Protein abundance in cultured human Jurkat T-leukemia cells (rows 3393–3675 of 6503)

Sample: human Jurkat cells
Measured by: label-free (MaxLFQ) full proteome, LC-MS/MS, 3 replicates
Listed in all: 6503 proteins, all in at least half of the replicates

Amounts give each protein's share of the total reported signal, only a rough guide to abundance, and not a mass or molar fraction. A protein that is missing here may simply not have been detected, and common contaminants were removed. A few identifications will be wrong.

| rank | gene | share (ppm) |
| --- | --- | --- |
| 3393 | LLPH | 19 |
| 3394 | GTSE1 | 19 |
| 3395 | EIF2AK4 | 19 |
| 3396 | NTHL1 | 19 |
| 3397 | COMMD8 | 19 |
| 3398 | ARHGAP30 | 19 |
| 3399 | NEDD4 | 19 |
| 3400 | FADD | 19 |
| 3401 | NFATC2 | 19 |
| 3402 | IL16 | 19 |
| 3403 | TIMM8A | 19 |
| 3404 | CD38 | 19 |
| 3405 | NDUFB5 | 19 |
| 3406 | AKT1 | 19 |
| 3407 | STAMBPL1 | 19 |
| 3408 | POLR2L | 19 |
| 3409 | DVL2 | 19 |
| 3410 | RLIG1 | 19 |
| 3411 | GSE1 | 19 |
| 3412 | GID8 | 19 |
| 3413 | FRS2 | 19 |
| 3414 | MED14 | 19 |
| 3415 | CEPT1 | 19 |
| 3416 | EXOSC1 | 19 |
| 3417 | DLG1 | 18 |
| 3418 | GMEB2 | 18 |
| 3419 | UQCC2 | 18 |
| 3420 | POLR3C | 18 |
| 3421 | CTNNA1 | 18 |
| 3422 | RPF2 | 18 |
| 3423 | LRRC20 | 18 |
| 3424 | DHODH | 18 |
| 3425 | HRAS | 18 |
| 3426 | CDIN1 | 18 |
| 3427 | CXorf38 | 18 |
| 3428 | POLR1G | 18 |
| 3429 | METTL5 | 18 |
| 3430 | CPVL | 18 |
| 3431 | CTH | 18 |
| 3432 | STRN4 | 18 |
| 3433 | DUS2 | 18 |
| 3434 | CBX4 | 18 |
| 3435 | INTS11 | 18 |
| 3436 | HSF1 | 18 |
| 3437 | IVNS1ABP | 18 |
| 3438 | KTI12 | 18 |
| 3439 | POLR1F | 18 |
| 3440 | RANGRF | 18 |
| 3441 | CCDC59 | 18 |
| 3442 | GGA2 | 18 |
| 3443 | NT5DC2 | 18 |
| 3444 | CEP135 | 18 |
| 3445 | UBE2R2 | 18 |
| 3446 | ASCC1 | 18 |
| 3447 | SLC43A3 | 18 |
| 3448 | RSBN1L | 18 |
| 3449 | RSF1 | 18 |
| 3450 | GPALPP1 | 18 |
| 3451 | ZMYM3 | 18 |
| 3452 | GADD45GIP1 | 18 |
| 3453 | TRIM24 | 18 |
| 3454 | RHOT2 | 18 |
| 3455 | TARBP1 | 18 |
| 3456 | DPYD | 18 |
| 3457 | BICD2 | 18 |
| 3458 | UNK | 18 |
| 3459 | UTP25 | 18 |
| 3460 | SSR3 | 18 |
| 3461 | IGSF8 | 18 |
| 3462 | HMMR | 18 |
| 3463 | SCLY | 18 |
| 3464 | CSTF2T | 18 |
| 3465 | TAF9 | 18 |
| 3466 | ALDH1B1 | 18 |
| 3467 | PAK4 | 18 |
| 3468 | EARS2 | 18 |
| 3469 | TLK2 | 18 |
| 3470 | MPRIP | 18 |
| 3471 | MRPL9 | 18 |
| 3472 | RTN3 | 18 |
| 3473 | FAM91A1 | 18 |
| 3474 | CDCA2 | 18 |
| 3475 | ASMTL | 18 |
| 3476 | CHTF18 | 18 |
| 3477 | CCS | 18 |
| 3478 | CHP1 | 18 |
| 3479 | ABCB10 | 18 |
| 3480 | MAGED1 | 18 |
| 3481 | SDHAF4 | 18 |
| 3482 | PRKAR2B | 18 |
| 3483 | ZFP36L2 | 18 |
| 3484 | ZNF280C | 18 |
| 3485 | POLR2I | 18 |
| 3486 | PAIP2 | 18 |
| 3487 | TUBGCP4 | 18 |
| 3488 | UQCC1 | 18 |
| 3489 | SNAPIN | 18 |
| 3490 | MRPS34 | 18 |
| 3491 | INTS9 | 18 |
| 3492 | SLC12A7 | 18 |
| 3493 | CCDC91 | 18 |
| 3494 | SLFN5 | 18 |
| 3495 | OPTN | 18 |
| 3496 | NUB1 | 17 |
| 3497 | NSMCE4A | 17 |
| 3498 | NFX1 | 17 |
| 3499 | VLDLR | 17 |
| 3500 | HIF1AN | 17 |
| 3501 | NEO1 | 17 |
| 3502 | TAF4 | 17 |
| 3503 | STOM | 17 |
| 3504 | RAB11FIP1 | 17 |
| 3505 | AAR2 | 17 |
| 3506 | NANP | 17 |
| 3507 | SLC12A2 | 17 |
| 3508 | NUBP1 | 17 |
| 3509 | THY1 | 17 |
| 3510 | TLE5 | 17 |
| 3511 | EHD4 | 17 |
| 3512 | POGLUT1 | 17 |
| 3513 | THNSL1 | 17 |
| 3514 | METTL14 | 17 |
| 3515 | USP4 | 17 |
| 3516 | MNAT1 | 17 |
| 3517 | S100A4 | 17 |
| 3518 | PEX3 | 17 |
| 3519 | CETN3 | 17 |
| 3520 | SCAMP2 | 17 |
| 3521 | HELZ | 17 |
| 3522 | ZYX | 17 |
| 3523 | RPS19BP1 | 17 |
| 3524 | FNTB | 17 |
| 3525 | NMRAL1 | 17 |
| 3526 | TBC1D1 | 17 |
| 3527 | CBLL1 | 17 |
| 3528 | INTS6 | 17 |
| 3529 | RB1CC1 | 17 |
| 3530 | RNF2 | 17 |
| 3531 | DHX35 | 17 |
| 3532 | IFT27 | 17 |
| 3533 | WIZ | 17 |
| 3534 | NVL | 17 |
| 3535 | NDUFS8 | 17 |
| 3536 | SEMA4D | 17 |
| 3537 | DERPC | 17 |
| 3538 | C17orf75 | 17 |
| 3539 | SSH1 | 17 |
| 3540 | SGTB | 17 |
| 3541 | TAL1 | 17 |
| 3542 | ZNF292 | 17 |
| 3543 | ITPR2 | 17 |
| 3544 | CLK3 | 17 |
| 3545 | TMUB2 | 17 |
| 3546 | ATG4B | 17 |
| 3547 | MBLAC2 | 17 |
| 3548 | PIK3CD | 17 |
| 3549 | PRKD2 | 17 |
| 3550 | CDKAL1 | 17 |
| 3551 | CARS2 | 17 |
| 3552 | SLBP | 17 |
| 3553 | CCDC88B | 17 |
| 3554 | CDC20 | 17 |
| 3555 | CASP8 | 17 |
| 3556 | DDX60 | 17 |
| 3557 | DUSP12 | 17 |
| 3558 | FAM133B/FAM133A | 17 |
| 3559 | USP22 | 17 |
| 3560 | PHF8 | 17 |
| 3561 | METTL17 | 17 |
| 3562 | SP1 | 17 |
| 3563 | ERCC3 | 17 |
| 3564 | PNPLA6 | 17 |
| 3565 | NTMT1 | 17 |
| 3566 | GCAT | 17 |
| 3567 | MRGBP | 17 |
| 3568 | RAD54L2 | 17 |
| 3569 | SLFN11 | 17 |
| 3570 | SLC1A4 | 17 |
| 3571 | WASH3P/WASH2P/WASHC1/… | 17 |
| 3572 | EIF1AD | 17 |
| 3573 | PSMG4 | 17 |
| 3574 | DNAJC19 | 16 |
| 3575 | CTSB | 16 |
| 3576 | PCYOX1L | 16 |
| 3577 | GCFC2 | 16 |
| 3578 | NSMCE3 | 16 |
| 3579 | SIPA1L1 | 16 |
| 3580 | APOO | 16 |
| 3581 | FAM111A | 16 |
| 3582 | RALGAPA2 | 16 |
| 3583 | RMND5A | 16 |
| 3584 | MRPS24 | 16 |
| 3585 | SMIM24 | 16 |
| 3586 | MPC2 | 16 |
| 3587 | LPCAT3 | 16 |
| 3588 | STAT6 | 16 |
| 3589 | CLCN3 | 16 |
| 3590 | TOR1AIP2 | 16 |
| 3591 | MTNAP1 | 16 |
| 3592 | GLUL | 16 |
| 3593 | NR2C2 | 16 |
| 3594 | TBK1 | 16 |
| 3595 | CIAO2B | 16 |
| 3596 | PLEKHA1 | 16 |
| 3597 | STX4 | 16 |
| 3598 | SELENOF | 16 |
| 3599 | RINT1 | 16 |
| 3600 | GINS1 | 16 |
| 3601 | SPDL1 | 16 |
| 3602 | MED29 | 16 |
| 3603 | RAD18 | 16 |
| 3604 | AMPD3 | 16 |
| 3605 | PRC1 | 16 |
| 3606 | CFAP298 | 16 |
| 3607 | MBD2 | 16 |
| 3608 | ANO6 | 16 |
| 3609 | TUT7 | 16 |
| 3610 | HJURP | 16 |
| 3611 | MRPS14 | 16 |
| 3612 | TDRD3 | 16 |
| 3613 | GNA15 | 16 |
| 3614 | MGST3 | 16 |
| 3615 | YJU2 | 16 |
| 3616 | LUZP1 | 16 |
| 3617 | TMEM205 | 16 |
| 3618 | SNIP1 | 16 |
| 3619 | CHRAC1 | 16 |
| 3620 | PRCC | 16 |
| 3621 | MAPK8 | 16 |
| 3622 | TBC1D4 | 16 |
| 3623 | MSTO1 | 16 |
| 3624 | STRIP1 | 16 |
| 3625 | PDP1 | 16 |
| 3626 | KAT5 | 16 |
| 3627 | UBQLN4 | 16 |
| 3628 | MRPL27 | 16 |
| 3629 | SSBP2 | 16 |
| 3630 | RARS2 | 16 |
| 3631 | N4BP1 | 16 |
| 3632 | RBPJ | 16 |
| 3633 | PDE4DIP | 16 |
| 3634 | VPS39 | 16 |
| 3635 | GYG1 | 16 |
| 3636 | NME7 | 16 |
| 3637 | WIPI2 | 16 |
| 3638 | TRAPPC2L | 16 |
| 3639 | GAS2 | 16 |
| 3640 | ENAH | 16 |
| 3641 | DHX40 | 16 |
| 3642 | VTI1B | 16 |
| 3643 | COX6A1 | 16 |
| 3644 | RNF169 | 16 |
| 3645 | R3HDM1 | 16 |
| 3646 | PPP3CB | 16 |
| 3647 | METTL13 | 16 |
| 3648 | QRSL1 | 16 |
| 3649 | MED12 | 16 |
| 3650 | MRPL28 | 16 |
| 3651 | AACS | 16 |
| 3652 | HDGFL3 | 16 |
| 3653 | ICAM2 | 16 |
| 3654 | PARP16 | 16 |
| 3655 | GCC1 | 16 |
| 3656 | EIF4E2 | 16 |
| 3657 | SLC15A4 | 16 |
| 3658 | PNISR | 16 |
| 3659 | NAPRT | 16 |
| 3660 | NOL9 | 16 |
| 3661 | MED15 | 16 |
| 3662 | SLC16A3 | 16 |
| 3663 | IRGQ | 16 |
| 3664 | INO80D | 16 |
| 3665 | CCNH | 16 |
| 3666 | LIMS1 | 16 |
| 3667 | SMAP2 | 15 |
| 3668 | MRM3 | 15 |
| 3669 | CYP20A1 | 15 |
| 3670 | FSD1 | 15 |
| 3671 | RASSF2 | 15 |
| 3672 | MTCH1 | 15 |
| 3673 | BIRC5 | 15 |
| 3674 | HEBP1 | 15 |
| 3675 | ATP6AP2 | 15 |